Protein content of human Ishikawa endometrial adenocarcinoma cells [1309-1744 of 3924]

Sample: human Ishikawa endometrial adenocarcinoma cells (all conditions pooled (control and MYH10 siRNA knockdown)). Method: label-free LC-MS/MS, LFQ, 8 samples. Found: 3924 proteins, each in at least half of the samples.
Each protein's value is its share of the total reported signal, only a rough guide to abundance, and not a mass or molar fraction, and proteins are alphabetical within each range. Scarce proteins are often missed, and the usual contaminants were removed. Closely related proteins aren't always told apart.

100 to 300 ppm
  RAC-alpha serine/threonine-protein kinase (AKT1)
  Lysosome-associated membrane glycoprotein 2 (LAMP2)
  Delta(14)-sterol reductase LBR (LBR)
  ATP synthase F(0) complex subunit a (MT-ATP6)
  Serine/threonine-protein phosphatase 2A 55 kDa regulatory subunit B alpha isoform (PPP2R2A)
  Ras-related protein Ral-A (RALA)
  Solute carrier family 67 member A1 (SLC67A1)
  FACT complex subunit SSRP1 (SSRP1)
  Translin-associated protein X (TSNAX)
  Ubiquitin-like modifier-activating enzyme 6 (UBA6)

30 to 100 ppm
  L-aminoadipate-semialdehyde dehydrogenase-phosphopantetheinyl transferase (AASDHPPT)
  Palmitoyl-protein thioesterase ABHD10, mitochondrial (ABHD10)
  sn-1-specific diacylglycerol lipase ABHD11 (ABHD11)
  Putative protein-lysine deacylase ABHD14B (ABHD14B)
  Complex I assembly factor ACAD9, mitochondrial (ACAD9)
  Short/branched chain specific acyl-CoA dehydrogenase, mitochondrial (ACADSB)
  Apoptotic chromatin condensation inducer in the nucleus (ACIN1)
  Cytoplasmic aconitate hydratase (ACO1)
  Beta-centractin (ACTR1B)
  Adenosine kinase (ADK)
  Actin filament-associated protein 1-like 2 (AFAP1L2)
  Afadin (AFDN)
  Mitochondrial inner membrane m-AAA protease component AFG3L2 (AFG3L2)
  Protein AHNAK2 (AHNAK2)
  AH receptor-interacting protein (AIP)
  Aldehyde dehydrogenase family 16 member A1 (ALDH16A1)
  Aldehyde dehydrogenase X, mitochondrial (ALDH1B1)
  Delta-1-pyrroline-5-carboxylate dehydrogenase, mitochondrial (ALDH4A1)
  4-trimethylaminobutyraldehyde dehydrogenase (ALDH9A1)
  AP-1 complex subunit gamma-1 (AP1G1)
  AP-1 complex subunit mu-2 (AP1M2)
  AP-2 complex subunit mu (AP2M1)
  Apoptotic protease-activating factor 1 (APAF1)
  DCC-interacting protein 13-beta (APPL2)
  ADP-ribosylation factor-like protein 6-interacting protein 1 (ARL6IP1)
  ADP-ribosylation factor-like protein 8A (ARL8A)
  Actin-related protein 2/3 complex subunit 1A (ARPC1A)
  Ubiquitin-like-conjugating enzyme ATG3 (ATG3)
  Atlastin-2 (ATL2)
  Copper transport protein ATOX1 (ATOX1)
  V-type proton ATPase subunit C 1 (ATP6V1C1)
  V-type proton ATPase subunit H (ATP6V1H)
  Ataxin-10 (ATXN10)
  Basal cell adhesion molecule (BCAM)
  Branched-chain-amino-acid aminotransferase, mitochondrial (BCAT2)
  Myc box-dependent-interacting protein 1 (BIN1)
  Bleomycin hydrolase (BLMH)
  BolA-like protein 2 (BOLA2)
  3'(2'),5'-bisphosphate nucleotidase 1 (BPNT1)
  Protein BUD31 homolog (BUD31)
  Ester hydrolase C11orf54 (C11orf54)
  Peripheral plasma membrane protein CASK (CASK)
  Calpastatin (CAST)
  Leukocyte surface antigen CD47 (CD47)
  CD59 glycoprotein (CD59)
  Cyclin-dependent kinase 2 (CDK2)
  Ceramide synthase 2 (CERS2)
  Inhibitor of nuclear factor kappa-B kinase subunit alpha (CHUK)
  CDGSH iron-sulfur domain-containing protein 2 (CISD2)
  Cytoskeleton-associated protein 5 (CKAP5)
  Chloride channel CLIC-like protein 1 (CLCC1)
  Clathrin interactor 1 (CLINT1)
  Methylosome subunit pICln (CLNS1A)
  Putative lipid scramblase CLPTM1 (CLPTM1)
  Clathrin light chain B (CLTB)
  Protein canopy homolog 3 (CNPY3)
  Bifunctional coenzyme A synthase (COASY)
  Collagen alpha-1(XII) chain (COL12A1)
  Collagen alpha-1(VI) chain (COL6A1)
  Procollagen galactosyltransferase 1 (COLGALT1)
  Coatomer subunit epsilon (COPE)
  COP9 signalosome complex subunit 3 (COPS3)
  Cleavage and polyadenylation specificity factor subunit 2 (CPSF2)
  Cleavage and polyadenylation specificity factor subunit 6 (CPSF6)
  Adapter molecule crk (CRK)
  Cysteine and glycine-rich protein 2 (CSRP2)
  Cleavage stimulation factor subunit 2 (CSTF2)
  C-terminal-binding protein 1 (CTBP1)
  C-terminal-binding protein 2 (CTBP2)
  Beta-catenin-like protein 1 (CTNNBL1)
  CTP synthase 1 (CTPS1)
  NADH-cytochrome b5 reductase 1 (CYB5R1)
  Lanosterol 14-alpha demethylase (CYP51A1)
  CXXC motif containing zinc binding protein (CZIB)
  Dolichyl-diphosphooligosaccharide--protein glycosyltransferase subunit DAD1 (DAD1)
  m7GpppX diphosphatase (DCPS)
  DCN1-like protein 1 (DCUN1D1)
  DDRGK domain-containing protein 1 (DDRGK1)
  Probable ATP-dependent RNA helicase DDX17 (DDX17)
  ATP-dependent RNA helicase DDX42 (DDX42)
  Deoxyribose-phosphate aldolase (DERA)
  Derlin-2 (DERL2)
  Dihydrofolate reductase (DHFR)
  Dehydrogenase/reductase SDR family member 7 (DHRS7)
  Exosome complex exonuclease RRP44 (DIS3)
  DnaJ homolog subfamily C member 10 (DNAJC10)
  DnaJ homolog subfamily C member 5 (DNAJC5)
  DnaJ homolog subfamily C member 7 (DNAJC7)
  DnaJ homolog subfamily C member 9 (DNAJC9)
  Aspartyl aminopeptidase (DNPEP)
  Dolichol-phosphate mannosyltransferase subunit 1 (DPM1)
  Dipeptidyl peptidase 3 (DPP3)
  Desmoglein-2 (DSG2)
  D-aminoacyl-tRNA deacylase 1 (DTD1)
  Cytoplasmic dynein 1 intermediate chain 2 (DYNC1I2)
  Enhancer of mRNA-decapping protein 4 (EDC4)
  Elongation factor 1-alpha 2 (EEF1A2)
  EH domain-containing protein 4 (EHD4)
  Eukaryotic translation initiation factor 2A (EIF2A)
  Interferon-induced, double-stranded RNA-activated protein kinase (EIF2AK2)
  Translation initiation factor eIF2B subunit beta (EIF2B2)
  Zinc phosphodiesterase ELAC protein 2 (ELAC2)
  ER membrane protein complex subunit 1 (EMC1)
  Emerin (EMD)
  Echinoderm microtubule-associated protein-like 2 (EML2)
  Enhancer of rudimentary homolog (ERH)
  Erlin-1 (ERLIN1)
  Persulfide dioxygenase ETHE1, mitochondrial (ETHE1)
  Junctional adhesion molecule A (F11R)
  Oxaloacetate tautomerase FAHD1, mitochondrial (FAHD1)
  Constitutive coactivator of PPAR-gamma-like protein 1 (FAM120A)
  Protein FAM50A (FAM50A)
  Ferrochelatase, mitochondrial (FECH)
  Peptidyl-prolyl cis-trans isomerase FKBP9 (FKBP9)
  Fructosamine-3-kinase (FN3K)
  Ferritin heavy chain (FTH1)
  Ras GTPase-activating protein-binding protein 2 (G3BP2)
  GTP cyclohydrolase 1 feedback regulatory protein (GCHFR)
  Glutamate--cysteine ligase regulatory subunit (GCLM)
  Golgi to ER traffic protein 4 homolog (GET4)
  Elongation factor G, mitochondrial (GFM1)
  GDP-L-fucose synthase (GFUS)
  Beta-galactosidase (GLB1)
  GDP-mannose 4,6 dehydratase (GMDS)
  Glia maturation factor beta (GMFB)
  Mannose-1-phosphate guanylyltransferase regulatory subunit alpha (GMPPA)
  Mannose-1-phosphate guanylyltransferase catalytic subunit beta (GMPPB)
  Guanine nucleotide-binding protein subunit alpha-11 (GNA11)
  Vesicle transport protein GOT1B (GOLT1B)
  COP9 signalosome complex subunit 1 (GPS1)
  Growth factor receptor-bound protein 2 (GRB2)
  GRIP1-associated protein 1 (GRIPAP1)
  GrpE protein homolog 1, mitochondrial (GRPEL1)
  Glutamate-rich WD repeat-containing protein 1 (GRWD1)
  Glycogen synthase kinase-3 beta (GSK3B)
  Beta-glucuronidase (GUSB)
  Histone H1.10 (H1-10)
  Hepatoma-derived growth factor-related protein 2 (HDGFL2)
  3-hydroxyisobutyrate dehydrogenase, mitochondrial (HIBADH)
  Hexokinase-1 (HK1)
  Porphobilinogen deaminase (HMBS)
  Hydroxymethylglutaryl-CoA lyase, mitochondrial (HMGCL)
  Heme oxygenase 2 (HMOX2)
  Hydroxysteroid dehydrogenase-like protein 2 (HSDL2)
  Heat shock-related 70 kDa protein 2 (HSPA2)
  Heat shock protein 105 kDa (HSPH1)
  Isocitrate dehydrogenase [NAD] subunit gamma, mitochondrial (IDH3G)
  Isopentenyl-diphosphate Delta-isomerase 1 (IDI1)
  Insulin-like growth factor 2 mRNA-binding protein 2 (IGF2BP2)
  Insulin-like growth factor-binding protein 2 (IGFBP2)
  Protein Red (IK)
  Scaffold protein ILK (ILK)
  Inositol monophosphatase 1 (IMPA1)
  Importin-9 (IPO9)
  Probable E3 ubiquitin-protein ligase IRF2BPL (IRF2BPL)
  Ubiquitin-like protein ISG15 (ISG15)
  Isochorismatase domain-containing protein 2 (ISOC2)
  Isovaleryl-CoA dehydrogenase, mitochondrial (IVD)
  BTB/POZ domain-containing protein KCTD12 (KCTD12)
  Kinesin-like protein KIF11 (KIF11)
  Kinesin light chain 1 (KLC1)
  La-related protein 1 (LARP1)
  Leucine--tRNA ligase, mitochondrial (LARS2)
  LIM domain and actin-binding protein 1 (LIMA1)
  Lysosomal acid lipase/cholesteryl ester hydrolase (LIPA)
  Alpha-2-macroglobulin receptor-associated protein (LRPAP1)
  Leucine-rich repeat-containing protein 47 (LRRC47)
  Large subunit GTPase 1 homolog (LSG1)
  U6 snRNA-associated Sm-like protein LSm2 (LSM2)
  U6 snRNA-associated Sm-like protein LSm4 (LSM4)
  Acyl-protein thioesterase 2 (LYPLA2)
  Core histone macro-H2A.1 (MACROH2A1)
  Mitogen-activated protein kinase 9 (MAPK9)
  Microtubule-associated protein RP/EB family member 1 (MAPRE1)
  Myristoylated alanine-rich C-kinase substrate (MARCKS)
  Methionine adenosyltransferase 2 subunit beta (MAT2B)
  Muscleblind-like protein 1 (MBNL1)
  NADP-dependent malic enzyme (ME1)
  MICOS complex subunit MIC13 (MICOS13)
  Proliferation marker protein Ki-67 (MKI67)
  MOB kinase activator 1B (MOB1B/MOB1A)
  Helicase MOV-10 (MOV10)
  Mannose-P-dolichol utilization defect 1 protein (MPDU1)
  Mannose-6-phosphate isomerase (MPI)
  3-mercaptopyruvate sulfurtransferase (MPST)
  Large ribosomal subunit protein uL29m (MRPL47)
  Small ribosomal subunit protein uS5m (MRPS5)
  mRNA turnover protein 4 homolog (MRTO4)
  NADH-ubiquinone oxidoreductase chain 5 (MT-ND5)
  Metastasis-associated protein MTA2 (MTA2)
  Monofunctional C1-tetrahydrofolate synthase, mitochondrial (MTHFD1L)
  Exosome RNA helicase MTR4 (MTREX)
  Metaxin-2 (MTX2)
  Diphosphomevalonate decarboxylase (MVD)
  Unconventional myosin-Ic (MYO1C)
  N-alpha-acetyltransferase 15, NatA auxiliary subunit (NAA15)
  NEDD8-activating enzyme E1 regulatory subunit (NAE1)
  Alpha-soluble NSF attachment protein (NAPA)
  Condensin complex subunit 1 (NCAPD2)
  BOS complex subunit NCLN (NCLN)
  Nicastrin (NCSTN)
  Bifunctional heparan sulfate N-deacetylase/N-sulfotransferase 1 (NDST1)
  NADH dehydrogenase [ubiquinone] 1 alpha subcomplex subunit 11 (NDUFA11)
  NADH dehydrogenase [ubiquinone] 1 alpha subcomplex subunit 8 (NDUFA8)
  NADH dehydrogenase [ubiquinone] 1 alpha subcomplex assembly factor 2 (NDUFAF2)
  NADH dehydrogenase [ubiquinone] 1 beta subcomplex subunit 3 (NDUFB3)
  NADH dehydrogenase [ubiquinone] 1 beta subcomplex subunit 6 (NDUFB6)
  NADH dehydrogenase [ubiquinone] iron-sulfur protein 7, mitochondrial (NDUFS7)
  NADH dehydrogenase [ubiquinone] flavoprotein 2, mitochondrial (NDUFV2)
  NADH dehydrogenase [ubiquinone] flavoprotein 3, mitochondrial (NDUFV3)
  Ubiquitin-like protein NEDD8 (NEDD8)
  Na(+)/H(+) exchange regulatory cofactor NHE-RF1 (NHERF1)
  NHL repeat-containing protein 2 (NHLRC2)
  Protein NipSnap homolog 2 (NIPSNAP2)
  Neurolysin, mitochondrial (NLN)
  Nucleolar protein 58 (NOP58)
  Nucleoplasmin-3 (NPM3)
  GTPase NRas (NRAS)
  Nuclear receptor-binding protein (NRBP1)
  RNA cytosine C(5)-methyltransferase NSUN2 (NSUN2)
  5'-nucleotidase domain-containing protein 2 (NT5DC2)
  Nucleobindin-2 (NUCB2)
  ADP-sugar pyrophosphatase (NUDT5)
  Nuclear pore complex protein Nup160 (NUP160)
  Nucleoredoxin (NXN)
  Oxysterol-binding protein-related protein 8 (OSBPL8)
  Osteoclast-stimulating factor 1 (OSTF1)
  Prolyl 4-hydroxylase subunit alpha-2 (P4HA2)
  Polyadenylate-binding protein 4 (PABPC4)
  PRKC apoptosis WT1 regulator protein (PAWR)
  Paired box protein Pax-8 (PAX8)
  Pyruvate carboxylase, mitochondrial (PC)
  PCI domain-containing protein 2 (PCID2)
  Pericentriolar material 1 protein (PCM1)
  PEST proteolytic signal-containing nuclear protein (PCNP)
  Programmed cell death protein 10 (PDCD10)
  PDZ and LIM domain protein 1 (PDLIM1)
  PDZ and LIM domain protein 7 (PDLIM7)
  Sister chromatid cohesion protein PDS5 homolog A (PDS5A)
  Pyridoxal-dependent decarboxylase domain-containing protein 1 (PDXDC1)
  Astrocytic phosphoprotein PEA-15 (PEA15)
  Plasmanylethanolamine desaturase 1 (PEDS1)
  Phosphoribosylformylglycinamidine synthase (PFAS)
  Glycerol-3-phosphate phosphatase (PGP)
  PIH1 domain-containing protein 1 (PIH1D1)
  Peptidyl-prolyl cis-trans isomerase NIMA-interacting 4 (PIN4)
  Procollagen-lysine,2-oxoglutarate 5-dioxygenase 2 (PLOD2)
  Pleiotropic regulator 1 (PLRG1)
  Plexin-B2 (PLXNB2)
  Mitochondrial-processing peptidase subunit alpha (PMPCA)
  GDP-fucose protein O-fucosyltransferase 1 (POFUT1)
  NADPH--cytochrome P450 reductase (POR)
  Peptidyl-prolyl cis-trans isomerase H (PPIH)
  Peptidyl-prolyl cis-trans isomerase-like 1 (PPIL1)
  Protein phosphatase 1A (PPM1A)
  Protein phosphatase 1B (PPM1B)
  Protein phosphatase 1 regulatory subunit 12A (PPP1R12A)
  Protein phosphatase 1 regulatory subunit 1B (PPP1R1B)
  Serine/threonine-protein phosphatase 2A 56 kDa regulatory subunit delta isoform (PPP2R5D)
  Serine/threonine-protein phosphatase 4 catalytic subunit (PPP4C)
  Serine/threonine-protein phosphatase 5 (PPP5C)
  Serine/threonine-protein phosphatase 6 catalytic subunit (PPP6C)
  Palmitoyl-protein thioesterase 1 (PPT1)
  Polyglutamine-binding protein 1 (PQBP1)
  Guanine nucleotide-exchange factor SEC12 (PREB)
  5'-AMP-activated protein kinase subunit beta-1 (PRKAB1)
  cAMP-dependent protein kinase type II-alpha regulatory subunit (PRKAR2A)
  Protein arginine N-methyltransferase 5 (PRMT5)
  U4/U6 small nuclear ribonucleoprotein Prp31 (PRPF31)
  Ribose-phosphate pyrophosphokinase 1 (PRPS1)
  Prosaposin (PSAP)
  26S proteasome non-ATPase regulatory subunit 10 (PSMD10)
  26S proteasome non-ATPase regulatory subunit 5 (PSMD5)
  26S proteasome non-ATPase regulatory subunit 8 (PSMD8)
  26S proteasome non-ATPase regulatory subunit 9 (PSMD9)
  Proteasome activator complex subunit 2 (PSME2)
  Paraspeckle component 1 (PSPC1)
  Prostaglandin E synthase 2 (PTGES2)
  Inactive tyrosine-protein kinase 7 (PTK7)
  Tyrosine-protein phosphatase non-receptor type 1 (PTPN1)
  Transcriptional regulator protein Pur-beta (PURB)
  Pyrroline-5-carboxylate reductase 2 (PYCR2)
  KH domain-containing RNA-binding protein QKI (QKI)
  Queuosine 5'-phosphate N-glycosylase/hydrolase (QNG1)
  Ras-related protein Rab-35 (RAB35)
  Ras-related protein Rab-3A (RAB3A)
  Ras-related protein Rab-5A (RAB5A)
  Ras-related protein Rab-5B (RAB5B)
  UV excision repair protein RAD23 homolog A (RAD23A)
  Ras-related protein Ral-B (RALB)
  RNA-binding protein Raly (RALY)
  E3 SUMO-protein ligase RanBP2 (RANBP2)
  Ran-binding protein 3 (RANBP3)
  Ran-binding protein 9 (RANBP9)
  Rap1 GTPase-GDP dissociation stimulator 1 (RAP1GDS1)
  Ribonucleoprotein PTB-binding 1 (RAVER1)
  Retinol-binding protein 1 (RBP1)
  All-trans-retinol 13,14-reductase (RETSAT)
  Replication factor C subunit 4 (RFC4)
  GTP-binding protein Rheb (RHEB)
  RNA-binding protein with serine-rich domain 1 (RNPS1)
  Regulation of nuclear pre-mRNA domain-containing protein 1B (RPRD1B)
  Ribosomal protein eS27-like (RPS27L)
  Ribosomal protein S6 kinase alpha-1 (RPS6KA1)
  Ras-related protein R-Ras2 (RRAS2)
  Ribonucleoside-diphosphate reductase large subunit (RRM1)
  Ribonucleoside-diphosphate reductase subunit M2 (RRM2)
  Ribosomal L1 domain-containing protein 1 (RSL1D1)
  Ras suppressor protein 1 (RSU1)
  Phosphatidylinositol-3-phosphatase SAC1 (SACM1L)
  Scaffold attachment factor B1 (SAFB)
  Scaffold attachment factor B2 (SAFB2)
  Small COPII coat GTPase SAR1B (SAR1B)
  Spliceosome associated factor 3, U4/U6 recycling protein (SART3)
  Secretory carrier-associated membrane protein 1 (SCAMP1)
  Secretory carrier-associated membrane protein 2 (SCAMP2)
  Secretory carrier-associated membrane protein 3 (SCAMP3)
  Stearoyl-CoA desaturase 5 (SCD5)
  Sec1 family domain-containing protein 1 (SCFD1)
  Stromal cell-derived factor 2-like protein 1 (SDF2L1)
  45 kDa calcium-binding protein (SDF4)
  Succinate dehydrogenase cytochrome b560 subunit, mitochondrial (SDHC)
  Vesicle-trafficking protein SEC22b (SEC22B)
  Protein transport protein Sec24A (SEC24A)
  Protein transport protein Sec24C (SEC24C)
  Protein transport protein Sec61 subunit beta (SEC61B)
  Translocation protein SEC62 (SEC62)
  Translocation protein SEC63 homolog (SEC63)
  Septin-10 (SEPTIN10)
  Septin-8 (SEPTIN8)
  Leukocyte elastase inhibitor (SERPINB1)
  Serine hydroxymethyltransferase, cytosolic (SHMT1)
  Superkiller complex protein 8 (SKIC8)
  Solute carrier family 12 member 2 (SLC12A2)
  Mitochondrial dicarboxylate carrier (SLC25A10)
  Zinc transporter SLC39A7 (SLC39A7)
  Sodium bicarbonate cotransporter 3 (SLC4A7)
  STE20-like serine/threonine-protein kinase (SLK)
  SWI/SNF-related matrix-associated actin-dependent regulator of chromatin subfamily A member 5 (SMARCA5)
  Structural maintenance of chromosomes protein 3 (SMC3)
  Structural maintenance of chromosomes protein 4 (SMC4)
  Acid sphingomyelinase-like phosphodiesterase 3b (SMPDL3B)
  Spermine synthase (SMS)
  U5 small nuclear ribonucleoprotein 40 kDa protein (SNRNP40)
  U2 small nuclear ribonucleoprotein A' (SNRPA1)
  Small nuclear ribonucleoprotein G (SNRPG/SNRPGP15)
  Beta-1-syntrophin (SNTB1)
  Sorting nexin-4 (SNX4)
  Sorting nexin-6 (SNX6)
  Sortilin-related receptor (SORL1)
  Transcription factor SOX-17 (SOX17)
  Signal peptidase complex subunit 1 (SPCS1)
  Signal peptidase complex subunit 3 (SPCS3)
  Serine palmitoyltransferase 1 (SPTLC1)
  Sequestosome-1 (SQSTM1)
  Serine/arginine repetitive matrix protein 2 (SRRM2)
  Serine/arginine-rich splicing factor 5 (SRSF5)
  Signal transducer and activator of transcription 1-alpha/beta (STAT1)
  Signal transducer and activator of transcription 3 (STAT3)
  Double-stranded RNA-binding protein Staufen homolog 1 (STAU1)
  Serine/threonine-protein kinase 24 (STK24)
  Serine/threonine-protein kinase 26 (STK26)
  Spermatid perinuclear RNA-binding protein (STRBP)
  E3 ubiquitin-protein ligase CHIP (STUB1)
  Syntaxin-binding protein 6 (STXBP6)
  Protein SGT1 homolog (SUGT1)
  FACT complex subunit SPT16 (SUPT16H)
  F-box-like/WD repeat-containing protein TBL1XR1 (TBL1XR1)
  Tyrosyl-DNA phosphodiesterase 1 (TDP1)
  THO complex subunit 1 (THOC1)
  Thimet oligopeptidase (THOP1)
  Nucleolysin TIAR (TIAL1)
  Fructose-2,6-bisphosphatase TIGAR (TIGAR)
  TIP41-like protein (TIPRL)
  Triokinase/FMN cyclase (TKFC)
  Protein kish-A (TMEM167A)
  Transmembrane protein 41B (TMEM41B)
  Transmembrane protein 43 (TMEM43)
  Thymosin beta-4 (TMSB4X)
  Thiol S-methyltransferase TMT1A (TMT1A)
  Protein disulfide-isomerase TMX3 (TMX3)
  Mitochondrial import receptor subunit TOM70 (TOMM70)
  TP53-binding protein 1 (TP53BP1)
  Thiopurine S-methyltransferase (TPMT)
  Tripeptidyl-peptidase 2 (TPP2)
  Targeting protein for Xklp2 (TPX2)
  Thyroid receptor-interacting protein 11 (TRIP11)
  Elongation factor Ts, mitochondrial (TSFM)
  Thiosulfate sulfurtransferase (TST)
  Tubulin beta-3 chain (TUBB3)
  Tubulin gamma-1 chain (TUBG1/TUBG2)
  Twinfilin-2 (TWF2)
  Alpha-taxilin (TXLNA)
  Ubiquitin-like modifier-activating enzyme 5 (UBA5)
  Ubiquitin-conjugating enzyme E2 E1 (UBE2E1)
  SUMO-conjugating enzyme UBC9 (UBE2I)
  Ubiquitin-conjugating enzyme E2 S (UBE2S)
  E3 ubiquitin-protein ligase UBR4 (UBR4)
  Putative E3 ubiquitin-protein ligase UBR7 (UBR7)
  Nucleolar transcription factor 1 (UBTF)
  UBX domain-containing protein 1 (UBXN1)
  UBX domain-containing protein 4 (UBXN4)
  E3 UFM1-protein ligase 1 (UFL1)
  Uridine 5'-monophosphate synthase (UMPS)
  Protein unc-45 homolog A (UNC45A)
  Ubiquitin carboxyl-terminal hydrolase 39 (USP39)
  Vesicle-associated membrane protein 3 (VAMP3/VAMP2)
  Vacuolar protein sorting-associated protein 26A (VPS26A)
  Serine/threonine-protein kinase VRK1 (VRK1)
  Vacuolar protein sorting-associated protein VTA1 homolog (VTA1)
  von Willebrand factor A domain-containing protein 8 (VWA8)
  Actin-binding protein WASF2 (WASF2)
  WW domain-binding protein 11 (WBP11)
  WW domain-binding protein 2 (WBP2)
  Ribosome biogenesis protein WDR12 (WDR12)
  Methylosome protein WDR77 (WDR77)
  Exportin-T (XPOT)
  5'-3' exoribonuclease 2 (XRN2)
  Transcriptional coactivator YAP1 (YAP1)
  Synaptobrevin homolog YKT6 (YKT6)
  YTH domain-containing family protein 3 (YTHDF3)
  14-3-3 protein eta (YWHAH)
  Zinc finger CCCH domain-containing protein 15 (ZC3H15)
  CAAX prenyl protease 1 homolog (ZMPSTE24)
  DBIRD complex subunit ZNF326 (ZNF326)
  Zyxin (ZYX)